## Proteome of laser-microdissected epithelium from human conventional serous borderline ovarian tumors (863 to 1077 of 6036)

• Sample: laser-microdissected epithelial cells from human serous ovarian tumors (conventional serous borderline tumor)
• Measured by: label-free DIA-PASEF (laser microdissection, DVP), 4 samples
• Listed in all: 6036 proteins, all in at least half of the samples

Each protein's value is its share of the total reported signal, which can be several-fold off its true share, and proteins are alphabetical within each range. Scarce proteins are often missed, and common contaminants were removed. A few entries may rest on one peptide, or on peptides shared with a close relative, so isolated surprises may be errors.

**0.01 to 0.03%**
gene	protein id	protein
ACLY	P53396	ATP-citrate synthase
AFDN	P55196	Afadin
AFG3L2	Q9Y4W6	Mitochondrial inner membrane m-AAA protease component AFG3L2
AHSA1	O95433	Activator of 90 kDa heat shock protein ATPase homolog 1
AK4	P27144	Adenylate kinase 4, mitochondrial
ALOX5AP	P20292	Arachidonate 5-lipoxygenase-activating protein
ANXA8	P13928	Annexin A8
AP2M1	Q96CW1	AP-2 complex subunit mu
APMAP	Q9HDC9	Adipocyte plasma membrane-associated protein
ARF5	P84085	ADP-ribosylation factor 5
ARHGAP1	Q07960	Rho GTPase-activating protein 1
ARHGEF2	Q92974	Rho guanine nucleotide exchange factor 2
ARL6IP4	Q66PJ3	ADP-ribosylation factor-like protein 6-interacting protein 4
ARPC1B	O15143	Actin-related protein 2/3 complex subunit 1B
ASPH	Q12797	Aspartyl/asparaginyl beta-hydroxylase
ATP5MF	P56134	ATP synthase F(0) complex subunit f, mitochondrial
BCAS2	O75934	Pre-mRNA-splicing factor SPF27
BPNT1	O95861	3'(2'),5'-bisphosphate nucleotidase 1
BST2	Q10589	Bone marrow stromal antigen 2
BUB3	O43684	Mitotic checkpoint protein BUB3
CD99	P14209	CD99 antigen
CDC5L	Q99459	Cell division cycle 5-like protein
CDH1	P12830	Cadherin-1
CDH2	P19022	Cadherin-2
CEP290	O15078	Centrosomal protein of 290 kDa
CFAP99	D6REC4	Cilia- and flagella-associated protein 99
CHTOP	Q9Y3Y2	Chromatin target of PRMT1 protein
CLTA	P09496	Clathrin light chain A
CMPK1	P30085	UMP-CMP kinase
CNP	P09543	2',3'-cyclic-nucleotide 3'-phosphodiesterase
COASY	Q13057	Bifunctional coenzyme A synthase
COL6A3	P12111	Collagen alpha-3(VI) chain
COPB1	P53618	Coatomer subunit beta
CSNK2A1	P68400	Casein kinase II subunit alpha
CTSZ	Q9UBR2	Cathepsin Z
CYP2W1	Q8TAV3	Cytochrome P450 2W1
DCPS	Q96C86	m7GpppX diphosphatase
DCTN2	Q13561	Dynactin subunit 2
DDRGK1	Q96HY6	DDRGK domain-containing protein 1
DDX23	Q9BUQ8	Probable ATP-dependent RNA helicase DDX23
DDX3X	O00571	ATP-dependent RNA helicase DDX3X
DHRS1	Q96LJ7	Dehydrogenase/reductase SDR family member 1
DNAJA1	P31689	DnaJ homolog subfamily A member 1
DPP3	Q9NY33	Dipeptidyl peptidase 3
DPP7	Q9UHL4	Dipeptidyl peptidase 2
DPYSL3	Q14195	Dihydropyrimidinase-related protein 3
DSC2	Q02487	Desmocollin-2
DUSP23	Q9BVJ7	Dual specificity protein phosphatase 23
DYNC1I2	Q13409	Cytoplasmic dynein 1 intermediate chain 2
EIF1B/EIF1	O60739	Eukaryotic translation initiation factor 1b
EIF3B	P55884	Eukaryotic translation initiation factor 3 subunit B
EIF3F	O00303	Eukaryotic translation initiation factor 3 subunit F
EIF3K	Q9UBQ5	Eukaryotic translation initiation factor 3 subunit K
EIF3L	Q9Y262	Eukaryotic translation initiation factor 3 subunit L
EIF4H	Q15056	Eukaryotic translation initiation factor 4H
EIF6	P56537	Eukaryotic translation initiation factor 6
ERMP1	Q7Z2K6	Endoplasmic reticulum metallopeptidase 1
ESD	P10768	S-formylglutathione hydrolase
FAN1	Q9Y2M0	Fanconi-associated nuclease 1
FARSB	Q9NSD9	Phenylalanine--tRNA ligase beta subunit
FASN	P49327	Fatty acid synthase
FH	P07954	Fumarate hydratase, mitochondrial
FLII	Q13045	Protein flightless-1 homolog
GALE	Q14376	UDP-glucose 4-epimerase
GMPR2	Q9P2T1	GMP reductase 2
GMPS	P49915	GMP synthase [glutamine-hydrolyzing]
GOLGA6L22	H0YM25	Golgin subfamily A member 6-like protein 22
GOT1	P17174	Aspartate aminotransferase, cytoplasmic
GPS1	Q13098	COP9 signalosome complex subunit 1
GRB2	P62993	Growth factor receptor-bound protein 2
GUSB	P08236	Beta-glucuronidase
HADH	Q16836	Hydroxyacyl-coenzyme A dehydrogenase, mitochondrial
HARS1	P12081	Histidine--tRNA ligase, cytoplasmic
HCFC1	P51610	Host cell factor 1
HM13	Q8TCT9	Signal peptide peptidase
HNRNPH2	P55795	Heterogeneous nuclear ribonucleoprotein H2
HP	P00738	Haptoglobin
HSDL2	Q6YN16	Hydroxysteroid dehydrogenase-like protein 2
HSPA2	P54652	Heat shock-related 70 kDa protein 2
HUWE1	Q7Z6Z7	E3 ubiquitin-protein ligase HUWE1
HYOU1	Q9Y4L1	Hypoxia up-regulated protein 1
IDH3G	P51553	Isocitrate dehydrogenase [NAD] subunit gamma, mitochondrial
IFI16	Q16666	Gamma-interferon-inducible protein 16
IGFBP7	Q16270	Insulin-like growth factor-binding protein 7
IGHG2	P01859	Immunoglobulin heavy constant gamma 2
IGKC	P01834	Immunoglobulin kappa constant
IGKV3-20	P01619	Immunoglobulin kappa variable 3-20
IGKV3-7/IGKV3D-7/IGKV3-15	A0A075B6H7	Probable non-functional immunoglobulin kappa variable 3-7
ITGB1	P05556	Integrin beta-1
ITGB4	P16144	Integrin beta-4
KIAA1217	Q5T5P2	Sickle tail protein homolog
KIF5B	P33176	Kinesin-1 heavy chain
LEMD2	Q8NC56	LEM domain-containing protein 2
LGALS1	P09382	Galectin-1
LMO7	Q8WWI1	LIM domain only protein 7
LRRC47	Q8N1G4	Leucine-rich repeat-containing protein 47
LSM6	P62312	U6 snRNA-associated Sm-like protein LSm6
MAGT1	Q9H0U3	Dolichyl-diphosphooligosaccharide--protein glycosyltransferase subunit MAGT1
MAT2A	P31153	S-adenosylmethionine synthase isoform type-2
MAT2B	Q9NZL9	Methionine adenosyltransferase 2 subunit beta
MCU	Q8NE86	Calcium uniporter protein, mitochondrial
MLEC	Q14165	Malectin
MTDH	Q86UE4	Protein LYRIC
MTMR11	A4FU01	Myotubularin-related protein 11
MUC1	P15941	Mucin-1
MYEF2	Q9P2K5	Myelin expression factor 2
NAGK	Q9UJ70	N-acetyl-D-glucosamine kinase
NAMPT	P43490	Nicotinamide phosphoribosyltransferase
NARS1	O43776	Asparagine--tRNA ligase, cytoplasmic
NASP	P49321	Nuclear autoantigenic sperm protein
NDUFS3	O75489	NADH dehydrogenase [ubiquinone] iron-sulfur protein 3, mitochondrial
NDUFV2	P19404	NADH dehydrogenase [ubiquinone] flavoprotein 2, mitochondrial
NHP2	Q9NX24	H/ACA ribonucleoprotein complex subunit 2
NIT1	Q86X76	Deaminated glutathione amidase
NNMT	P40261	Nicotinamide N-methyltransferase
NSUN2	Q08J23	RNA cytosine C(5)-methyltransferase NSUN2
NUDT21	O43809	Cleavage and polyadenylation specificity factor subunit 5
NUTF2	P61970	Nuclear transport factor 2
OLA1	Q9NTK5	Obg-like ATPase 1
OXSR1	O95747	Serine/threonine-protein kinase OSR1
PABPN1/BCL2L2	Q86U42	Polyadenylate-binding protein 2
PACSIN2	Q9UNF0	Protein kinase C and casein kinase substrate in neurons protein 2
PAM	P19021	Peptidyl-glycine alpha-amidating monooxygenase
PAXX	Q9BUH6	Protein PAXX
PCCA	P05165	Propionyl-CoA carboxylase alpha chain, mitochondrial
PCCB	P05166	Propionyl-CoA carboxylase beta chain, mitochondrial
PCYOX1	Q9UHG3	Prenylcysteine oxidase 1
PDAP1	Q13442	28 kDa heat- and acid-stable phosphoprotein
PDCD6	O75340	Programmed cell death protein 6
PDLIM4	P50479	PDZ and LIM domain protein 4
PEF1	Q9UBV8	Peflin
PFKM	P08237	ATP-dependent 6-phosphofructokinase, muscle type
PGM1	P36871	Phosphoglucomutase-1
PGM2	Q96G03	Phosphopentomutase
PGM2L1	Q6PCE3	Glucose 1,6-bisphosphate synthase
PIN1	Q13526	Peptidyl-prolyl cis-trans isomerase NIMA-interacting 1
PNRC1	Q12796	Proline-rich nuclear receptor coactivator 1
PPID	Q08752	Peptidyl-prolyl cis-trans isomerase D
PRAF2	O60831	PRA1 family protein 2
PRR15	Q8IV56	Proline-rich protein 15
PSMA2	P25787	Proteasome subunit alpha type-2
PSMB3	P49720	Proteasome subunit beta type-3
PSMB5	P28074	Proteasome subunit beta type-5
PSMB7	Q99436	Proteasome subunit beta type-7
PSMB8	P28062	Proteasome subunit beta type-8
PSMC2	P35998	26S proteasome regulatory subunit 7
PSMD7	P51665	26S proteasome non-ATPase regulatory subunit 7
PSMD8	P48556	26S proteasome non-ATPase regulatory subunit 8
PTMA	P06454	Prothymosin alpha
PURA	Q00577	Transcriptional activator protein Pur-alpha
RAB5C	P51148	Ras-related protein Rab-5C
RAD50	Q92878	DNA repair protein RAD50
RAVER1	Q8IY67	Ribonucleoprotein PTB-binding 1
RCN1	Q15293	Reticulocalbin-1
RCN2	Q14257	Reticulocalbin-2
RTRAF	Q9Y224	RNA transcription, translation and transport factor protein
SAA4	P35542	Serum amyloid A-4 protein
SAFB	Q15424	Scaffold attachment factor B1
SAP18	O00422	Histone deacetylase complex subunit SAP18
SARS1	P49591	Serine--tRNA ligase, cytoplasmic
SCRN1	Q12765	Secernin-1
SEPTIN11	Q9NVA2	Septin-11
SERPINA1	P01009	Alpha-1-antitrypsin
SF3A2	Q15428	Splicing factor 3A subunit 2
SLC25A25	Q6KCM7	Mitochondrial adenyl nucleotide antiporter SLC25A25
SLIRP	Q9GZT3	SRA stem-loop-interacting RNA-binding protein, mitochondrial
SMARCC2	Q8TAQ2	SWI/SNF complex subunit SMARCC2
SMC3	Q9UQE7	Structural maintenance of chromosomes protein 3
SNRPC	P09234	U1 small nuclear ribonucleoprotein C
SNRPE	P62304	Small nuclear ribonucleoprotein E
SNW1	Q13573	SNW domain-containing protein 1
SPATA18	Q8TC71	Mitochondria-eating protein
SPTLC1	O15269	Serine palmitoyltransferase 1
SQOR	Q9Y6N5	Sulfide:quinone oxidoreductase, mitochondrial
SRSF4	Q08170	Serine/arginine-rich splicing factor 4
SSR4	P51571	Translocon-associated protein subunit delta
ST13	P50502	Hsc70-interacting protein
SUGT1	Q9Y2Z0	Protein SGT1 homolog
SYNE2	Q8WXH0	Nesprin-2
TAPBP	O15533	Tapasin
TARS1	P26639	Threonine--tRNA ligase 1, cytoplasmic
TF	P02787	Serotransferrin
THUMPD1	Q9NXG2	THUMP domain-containing protein 1
TLN1	Q9Y490	Talin-1
TM9SF2	Q99805	Transmembrane 9 superfamily member 2
TMED2	Q15363	Transmembrane emp24 domain-containing protein 2
TMEM33	P57088	Transmembrane protein 33
TOP2B	Q02880	DNA topoisomerase 2-beta
TOR1AIP1	Q5JTV8	Torsin-1A-interacting protein 1
TRA2A	Q13595	Transformer-2 protein homolog alpha
TRANK1	O15050	TPR and ankyrin repeat-containing protein 1
TRAP1	Q12931	Heat shock protein 75 kDa, mitochondrial
TSN	Q15631	Translin
TTLL12	Q14166	Tubulin--tyrosine ligase-like protein 12
TXNDC5	Q8NBS9	Thioredoxin domain-containing protein 5
UBE2M	P61081	NEDD8-conjugating enzyme Ubc12
UBTF	P17480	Nucleolar transcription factor 1
UGP2	Q16851	UTP--glucose-1-phosphate uridylyltransferase
UQCRC2	P22695	Cytochrome b-c1 complex subunit 2, mitochondrial
USO1	O60763	General vesicular transport factor p115
USP14	P54578	Ubiquitin carboxyl-terminal hydrolase 14
USP36	Q9P275	Ubiquitin carboxyl-terminal hydrolase 36
USP7	Q93009	Ubiquitin carboxyl-terminal hydrolase 7
VAPB	O95292	Vesicle-associated membrane protein-associated protein B/C
VPS26A	O75436	Vacuolar protein sorting-associated protein 26A
VPS35	Q96QK1	Vacuolar protein sorting-associated protein 35
VPS4B	O75351	Vacuolar protein sorting-associated protein 4B
VTA1	Q9NP79	Vacuolar protein sorting-associated protein VTA1 homolog
VWA5A	O00534	von Willebrand factor A domain-containing protein 5A
WASF2	Q9Y6W5	Actin-binding protein WASF2
XPNPEP3	Q9NQH7	Xaa-Pro aminopeptidase 3
XRN2	Q9H0D6	5'-3' exoribonuclease 2
YES1	P07947	Tyrosine-protein kinase Yes
YLPM1	P49750	YLP motif-containing protein 1
ZYX	Q15942	Zyxin